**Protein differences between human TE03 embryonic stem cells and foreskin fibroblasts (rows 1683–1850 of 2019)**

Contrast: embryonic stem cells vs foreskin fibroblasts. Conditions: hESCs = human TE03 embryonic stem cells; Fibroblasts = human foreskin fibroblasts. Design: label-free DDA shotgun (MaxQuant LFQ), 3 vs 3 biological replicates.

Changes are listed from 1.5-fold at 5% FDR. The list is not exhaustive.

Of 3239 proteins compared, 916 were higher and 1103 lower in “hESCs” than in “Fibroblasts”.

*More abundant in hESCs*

| gene name | protein id | protein name | fold | replicates agreeing |
| --- | --- | --- | --- | --- |
| RBM25 | P49756 | RNA-binding protein 25 | 1.8-fold | 3/3 |
| TMA16 | Q96EY4 | Translation machinery-associated protein 16 | 1.8-fold | 3/3 |
| SLC4A7 | Q9Y6M7 | Sodium bicarbonate cotransporter 3 | 1.8-fold | 3/3 |
| GPI | P06744 | Glucose-6-phosphate isomerase | 1.8-fold | 3/3 |
| UBE2M | P61081 | NEDD8-conjugating enzyme Ubc12 | 1.8-fold | 3/3 |
| GMPS | P49915 | GMP synthase [glutamine-hydrolyzing] | 1.8-fold | 3/3 |
| CHAMP1 | Q96JM3 | Chromosome alignment-maintaining phosphoprotein 1 | 1.8-fold | 3/3 |
| LRPPRC | P42704 | Leucine-rich PPR motif-containing protein, mitochondrial | 1.8-fold | 3/3 |
| RPS21 | P63220 | Small ribosomal subunit protein eS21 | 1.8-fold | 3/3 |
| RPS12 | P25398 | Small ribosomal subunit protein eS12 | 1.8-fold | 3/3 |
| SNRNP40 | Q96DI7 | U5 small nuclear ribonucleoprotein 40 kDa protein | 1.8-fold | 3/3 |
| MYBBP1A | Q9BQG0 | Myb-binding protein 1A | 1.8-fold | 3/3 |
| SMPD4 | Q9NXE4 | Sphingomyelin phosphodiesterase 4 | 1.8-fold | 3/3 |
| TOP1 | P11387 | DNA topoisomerase 1 | 1.8-fold | 3/3 |
| HSPD1 | P10809 | 60 kDa heat shock protein, mitochondrial | 1.8-fold | 3/3 |
| SRSF2 | Q01130 | Serine/arginine-rich splicing factor 2 | 1.8-fold | 3/3 |
| UBE2I | P63279 | SUMO-conjugating enzyme UBC9 | 1.8-fold | 3/3 |
| H1-0 | P07305 | Histone H1.0 | 1.8-fold | 3/3 |
| NOL10 | Q9BSC4 | Nucleolar protein 10 | 1.8-fold | 3/3 |
| SNRNP200 | O75643 | U5 small nuclear ribonucleoprotein 200 kDa helicase | 1.8-fold | 3/3 |
| PUF60 | Q9UHX1 | Poly(U)-binding-splicing factor PUF60 | 1.8-fold | 3/3 |
| UMPS | P11172 | Uridine 5'-monophosphate synthase | 1.8-fold | 3/3 |
| HYOU1 | Q9Y4L1 | Hypoxia up-regulated protein 1 | 1.8-fold | 3/3 |
| SKP1 | P63208 | S-phase kinase-associated protein 1 | 1.8-fold | 3/3 |
| PAFAH1B3 | Q15102 | Platelet-activating factor acetylhydrolase IB subunit alpha1 | 1.8-fold | 3/3 |
| MACF1 | H3BPE1 | Microtubule actin crosslinking factor 1 | 1.8-fold | 3/3 |
| SNRNP70 | P08621 | U1 small nuclear ribonucleoprotein 70 kDa | 1.8-fold | 3/3 |
| ERH | P84090 | Enhancer of rudimentary homolog | 1.8-fold | 3/3 |
| EIF2A | Q9BY44 | Eukaryotic translation initiation factor 2A | 1.8-fold | 3/3 |
| H1-5 | P16401 | Histone H1.5 | 1.8-fold | 3/3 |
| MAP1S | Q66K74 | Microtubule-associated protein 1S | 1.8-fold | 3/3 |
| STRAP | Q9Y3F4 | Serine-threonine kinase receptor-associated protein | 1.8-fold | 3/3 |
| MRPL28 | Q13084 | Large ribosomal subunit protein bL28m | 1.8-fold | 3/3 |
| SF3B5 | Q9BWJ5 | Splicing factor 3B subunit 5 | 1.7-fold | 3/3 |
| RBM12B | Q8IXT5 | RNA-binding protein 12B | 1.7-fold | 3/3 |
| PFKM | P08237 | ATP-dependent 6-phosphofructokinase, muscle type | 1.7-fold | 3/3 |
| AASDHPPT | Q9NRN7 | L-aminoadipate-semialdehyde dehydrogenase-phosphopantetheinyl transferase | 1.7-fold | 3/3 |
| HSPA4 | P34932 | Heat shock 70 kDa protein 4 | 1.7-fold | 3/3 |
| AHCYL1 | O43865 | S-adenosylhomocysteine hydrolase-like protein 1 | 1.7-fold | 3/3 |
| SNRPA | P09012 | U1 small nuclear ribonucleoprotein A | 1.7-fold | 3/3 |
| SF3B3 | Q15393 | Splicing factor 3B subunit 3 | 1.7-fold | 3/3 |
| LSM6 | P62312 | U6 snRNA-associated Sm-like protein LSm6 | 1.7-fold | 3/3 |
| IPO11 | Q9UI26 | Importin-11 | 1.7-fold | 3/3 |
| GPN1 | Q9HCN4 | GPN-loop GTPase 1 | 1.7-fold | 3/3 |
| GLYR1 | Q49A26 | Cytokine-like nuclear factor N-PAC | 1.7-fold | 3/3 |
| PRKDC | P78527 | DNA-dependent protein kinase catalytic subunit | 1.7-fold | 3/3 |
| CNDP2 | Q96KP4 | Cytosolic non-specific dipeptidase | 1.7-fold | 3/3 |
| MARS1 | P56192 | Methionine--tRNA ligase, cytoplasmic | 1.7-fold | 3/3 |
| BAZ1B | Q9UIG0 | Tyrosine-protein kinase BAZ1B | 1.7-fold | 3/3 |
| PRDX2 | P32119 | Peroxiredoxin-2 | 1.7-fold | 3/3 |
| RUVBL1 | Q9Y265 | RuvB-like 1 | 1.7-fold | 3/3 |
| PGK1 | P00558 | Phosphoglycerate kinase 1 | 1.7-fold | 3/3 |
| FXR1 | P51114 | RNA-binding protein FXR1 | 1.7-fold | 3/3 |
| SFPQ | P23246 | Splicing factor, proline- and glutamine-rich | 1.7-fold | 3/3 |
| OAT | P04181 | Ornithine aminotransferase, mitochondrial | 1.7-fold | 3/3 |
| LPCAT1 | Q8NF37 | Lysophosphatidylcholine acyltransferase 1 | 1.7-fold | 3/3 |
| TARDBP | Q13148 | TAR DNA-binding protein 43 | 1.7-fold | 3/3 |
| NOP56 | O00567 | Nucleolar protein 56 | 1.7-fold | 3/3 |
| TOMM22 | Q9NS69 | Mitochondrial import receptor subunit TOM22 homolog | 1.7-fold | 3/3 |
| FKBP3 | Q00688 | Peptidyl-prolyl cis-trans isomerase FKBP3 | 1.7-fold | 3/3 |
| SRSF3 | P84103 | Serine/arginine-rich splicing factor 3 | 1.7-fold | 3/3 |
| STIP1 | P31948 | Stress-induced-phosphoprotein 1 | 1.7-fold | 3/3 |
| CDC5L | Q99459 | Cell division cycle 5-like protein | 1.7-fold | 3/3 |
| ZNF512 | Q96ME7 | Zinc finger protein 512 | 1.7-fold | 3/3 |
| SNRPN/SNRPB | P63162 | Small nuclear ribonucleoprotein-associated protein N | 1.7-fold | 3/3 |
| PPP1CC | P36873 | Serine/threonine-protein phosphatase PP1-gamma catalytic subunit | 1.7-fold | 3/3 |
| NUDT5 | Q9UKK9 | ADP-sugar pyrophosphatase | 1.7-fold | 3/3 |
| YTHDF2 | Q9Y5A9 | YTH domain-containing family protein 2 | 1.7-fold | 3/3 |
| EEF1E1 | O43324 | Eukaryotic translation elongation factor 1 epsilon-1 | 1.7-fold | 3/3 |
| DAZAP1 | Q96EP5 | DAZ-associated protein 1 | 1.7-fold | 3/3 |
| NAP1L1 | P55209 | Nucleosome assembly protein 1-like 1 | 1.7-fold | 3/3 |
| NTPCR | Q9BSD7 | Cancer-related nucleoside-triphosphatase | 1.7-fold | 3/3 |
| PRPF19 | Q9UMS4 | Pre-mRNA-processing factor 19 | 1.7-fold | 3/3 |
| CTNNA1 | P35221 | Catenin alpha-1 | 1.7-fold | 3/3 |
| GOT1 | P17174 | Aspartate aminotransferase, cytoplasmic | 1.7-fold | 3/3 |
| ZC3H15 | Q8WU90 | Zinc finger CCCH domain-containing protein 15 | 1.7-fold | 3/3 |
| PNPT1 | Q8TCS8 | Polyribonucleotide nucleotidyltransferase 1, mitochondrial | 1.7-fold | 3/3 |
| SNRPD1 | P62314 | Small nuclear ribonucleoprotein Sm D1 | 1.6-fold | 3/3 |
| HSPE1-MOB4 | S4R3N1 | 10 kDa heat shock protein, mitochondrial | 1.6-fold | 3/3 |

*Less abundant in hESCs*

| gene name | protein id | protein name | fold | replicates agreeing |
| --- | --- | --- | --- | --- |
| CLPTM1 | O96005 | Putative lipid scramblase CLPTM1 | 2.1-fold | 3/3 |
| SDF4 | Q9BRK5 | 45 kDa calcium-binding protein | 2.1-fold | 3/3 |
| TMED9 | Q9BVK6 | Transmembrane emp24 domain-containing protein 9 | 2.1-fold | 3/3 |
| MTCH2 | Q9Y6C9 | Mitochondrial carrier homolog 2 | 2.1-fold | 3/3 |
| OSTF1 | Q92882 | Osteoclast-stimulating factor 1 | 2-fold | 3/3 |
| ALG5 | Q9Y673 | Dolichyl-phosphate beta-glucosyltransferase | 2-fold | 3/3 |
| NRBP1 | Q9UHY1 | Nuclear receptor-binding protein | 2-fold | 3/3 |
| MPDU1 | O75352 | Mannose-P-dolichol utilization defect 1 protein | 2-fold | 3/3 |
| YWHAQ | P27348 | 14-3-3 protein theta | 2-fold | 3/3 |
| GAA | P10253 | Lysosomal alpha-glucosidase | 2-fold | 3/3 |
| AK3 | Q9UIJ7 | GTP:AMP phosphotransferase AK3, mitochondrial | 2-fold | 3/3 |
| ARHGDIA | P52565 | Rho GDP-dissociation inhibitor 1 | 2-fold | 3/3 |
| NDUFA12 | Q9UI09 | NADH dehydrogenase [ubiquinone] 1 alpha subcomplex subunit 12 | 2-fold | 3/3 |
| DNAJC10 | Q8IXB1 | DnaJ homolog subfamily C member 10 | 2-fold | 3/3 |
| MYL6 | P60660 | Myosin light polypeptide 6 | 2-fold | 3/3 |
| DOCK7 | Q96N67 | Dedicator of cytokinesis protein 7 | 2-fold | 3/3 |
| ARIH1 | Q9Y4X5 | E3 ubiquitin-protein ligase ARIH1 | 2-fold | 3/3 |
| PGM3 | O95394 | Phosphoacetylglucosamine mutase | 2-fold | 3/3 |
| TMEM165 | Q9HC07 | Putative divalent cation/proton antiporter TMEM165 | 2-fold | 3/3 |
| RAB3GAP2 | Q9H2M9 | Rab3 GTPase-activating protein non-catalytic subunit | 2-fold | 3/3 |
| SDHA | P31040 | Succinate dehydrogenase [ubiquinone] flavoprotein subunit, mitochondrial | 2-fold | 3/3 |
| PFN1 | P07737 | Profilin-1 | 2-fold | 3/3 |
| SEL1L | Q9UBV2 | Protein sel-1 homolog 1 | 2-fold | 3/3 |
| NDUFB4 | O95168 | NADH dehydrogenase [ubiquinone] 1 beta subcomplex subunit 4 | 2-fold | 2/2 |
| ADAM10 | O14672 | Disintegrin and metalloproteinase domain-containing protein 10 | 2-fold | 3/3 |
| LRRC59 | Q96AG4 | Leucine-rich repeat-containing protein 59 | 2-fold | 3/3 |
| RAC1/RAC2 | P63000 | Ras-related C3 botulinum toxin substrate 1 | 2-fold | 3/3 |
| GPD2 | P43304 | Glycerol-3-phosphate dehydrogenase, mitochondrial | 2-fold | 3/3 |
| CLIC1 | O00299 | Chloride intracellular channel protein 1 | 2-fold | 3/3 |
| TP53I3 | Q53FA7 | Quinone oxidoreductase PIG3 | 2-fold | 3/3 |
| ALDH2 | P05091 | Aldehyde dehydrogenase, mitochondrial | 2-fold | 3/3 |
| AKR1B1 | P15121 | Aldo-keto reductase family 1 member B1 | 2-fold | 3/3 |
| NDUFB7 | P17568 | NADH dehydrogenase [ubiquinone] 1 beta subcomplex subunit 7 | 2-fold | 3/3 |
| ACAD9 | Q9H845 | Complex I assembly factor ACAD9, mitochondrial | 2-fold | 3/3 |
| TOR1A | O14656 | Torsin-1A | 2-fold | 2/2 |
| FASN | P49327 | Fatty acid synthase | 2-fold | 3/3 |
| GSS | P48637 | Glutathione synthetase | 2-fold | 3/3 |
| FIS1 | Q9Y3D6 | Mitochondrial fission 1 protein | 2-fold | 3/3 |
| CORO1B | Q9BR76 | Coronin-1B | 2-fold | 3/3 |
| DPYSL2 | Q16555 | Dihydropyrimidinase-related protein 2 | 2-fold | 3/3 |
| GABARAPL2/GABARAPL1 | P60520 | Gamma-aminobutyric acid receptor-associated protein-like 2 | 1.9-fold | 3/3 |
| SRPRB | Q9Y5M8 | Signal recognition particle receptor subunit beta | 1.9-fold | 3/3 |
| IGF2R | P11717 | Cation-independent mannose-6-phosphate receptor | 1.9-fold | 3/3 |
| RAB10 | P61026 | Ras-related protein Rab-10 | 1.9-fold | 3/3 |
| FKBP15 | Q5T1M5 | FK506-binding protein 15 | 1.9-fold | 2/2 |
| CAPZA1 | P52907 | F-actin-capping protein subunit alpha-1 | 1.9-fold | 3/3 |
| FADS2 | O95864 | Acyl-CoA 6-desaturase | 1.9-fold | 3/3 |
| MAN2B1 | O00754 | Lysosomal alpha-mannosidase | 1.9-fold | 3/3 |
| DBT | P11182 | Lipoamide acyltransferase component of branched-chain alpha-keto acid dehydrogenase complex, mitochondrial | 1.9-fold | 3/3 |
| ACO1 | P21399 | Cytoplasmic aconitate hydratase | 1.9-fold | 3/3 |
| TMTC3 | Q6ZXV5 | Protein O-mannosyl-transferase TMTC3 | 1.9-fold | 3/3 |
| ECHS1 | P30084 | Enoyl-CoA hydratase, mitochondrial | 1.9-fold | 3/3 |
| NDUFV2 | P19404 | NADH dehydrogenase [ubiquinone] flavoprotein 2, mitochondrial | 1.9-fold | 3/3 |
| COPA | P53621 | Coatomer subunit alpha | 1.9-fold | 3/3 |
| FLOT2 | Q14254 | Flotillin-2 | 1.9-fold | 3/3 |
| RPN1 | P04843 | Dolichyl-diphosphooligosaccharide--protein glycosyltransferase subunit 1 | 1.9-fold | 3/3 |
| TMED2 | Q15363 | Transmembrane emp24 domain-containing protein 2 | 1.9-fold | 3/3 |
| STXBP3 | O00186 | Syntaxin-binding protein 3 | 1.9-fold | 3/3 |
| NUCB1 | Q02818 | Nucleobindin-1 | 1.9-fold | 3/3 |
| CSK | P41240 | Tyrosine-protein kinase CSK | 1.9-fold | 3/3 |
| RNF31 | Q96EP0 | E3 ubiquitin-protein ligase RNF31 | 1.9-fold | 3/3 |
| MON2 | Q7Z3U7 | Protein MON2 homolog | 1.9-fold | 3/3 |
| CASK | O14936 | Peripheral plasma membrane protein CASK | 1.9-fold | 3/3 |
| SUCLG1 | P53597 | Succinate--CoA ligase [ADP/GDP-forming] subunit alpha, mitochondrial | 1.9-fold | 3/3 |
| PPP1R7 | Q15435 | Protein phosphatase 1 regulatory subunit 7 | 1.9-fold | 3/3 |
| RPN2 | P04844 | Dolichyl-diphosphooligosaccharide--protein glycosyltransferase subunit 2 | 1.9-fold | 3/3 |
| STX7 | O15400 | Syntaxin-7 | 1.9-fold | 3/3 |
| RALA | P11233 | Ras-related protein Ral-A | 1.9-fold | 3/3 |
| SRPRA | P08240 | Signal recognition particle receptor subunit alpha | 1.9-fold | 3/3 |
| CAP2 | P40123 | Adenylyl cyclase-associated protein 2 | 1.9-fold | 3/3 |
| SSR1 | P43307 | Translocon-associated protein subunit alpha | 1.9-fold | 3/3 |
| TFG | Q92734 | Protein TFG | 1.9-fold | 3/3 |
| NDUFV1 | P49821 | NADH dehydrogenase [ubiquinone] flavoprotein 1, mitochondrial | 1.9-fold | 3/3 |
| NDUFS6 | O75380 | NADH dehydrogenase [ubiquinone] iron-sulfur protein 6, mitochondrial | 1.9-fold | 2/2 |
| GNAI2 | P04899 | Guanine nucleotide-binding protein G(i) subunit alpha-2 | 1.8-fold | 3/3 |
| NSDHL | Q15738 | Sterol-4-alpha-carboxylate 3-dehydrogenase, decarboxylating | 1.8-fold | 3/3 |
| AP3B1 | O00203 | AP-3 complex subunit beta-1 | 1.8-fold | 3/3 |
| SEC13 | P55735 | Protein SEC13 homolog | 1.8-fold | 3/3 |
| IER3IP1 | Q9Y5U9 | Immediate early response 3-interacting protein 1 | 1.8-fold | 3/3 |
| TAP1 | Q03518 | Antigen peptide transporter 1 | 1.8-fold | 3/3 |

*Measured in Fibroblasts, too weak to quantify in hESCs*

| symbol | accession | protein name | replicates detected |
| --- | --- | --- | --- |
| SLC29A3 | Q9BZD2 | Equilibrative nucleoside transporter 3 | 3/3 |
| HTRA1 | Q92743 | Serine protease HTRA1 | 3/3 |
| FNTB | P49356 | Protein farnesyltransferase subunit beta | 3/3 |
| UAP1L1 | Q3KQV9 | UDP-N-acetylhexosamine pyrophosphorylase-like protein 1 | 3/3 |
| SLIT3 | O75094 | Slit homolog 3 protein | 3/3 |
| VPS33B | Q9H267 | Vacuolar protein sorting-associated protein 33B | 3/3 |
| ADGRE5 | P48960 | Adhesion G protein-coupled receptor E5 | 3/3 |
| GXYLT1 | Q4G148 | Glucoside xylosyltransferase 1 | 3/3 |
| MRM1 | Q6IN84 | rRNA methyltransferase 1, mitochondrial | 3/3 |